Galactosylsphingosine

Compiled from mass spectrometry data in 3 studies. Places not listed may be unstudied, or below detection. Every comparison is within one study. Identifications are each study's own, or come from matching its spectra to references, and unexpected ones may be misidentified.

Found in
brain (Mus musculus) | 2 studies
esophagus (Homo sapiens) | 1 study
HAP1 cells (Homo sapiens) | 1 study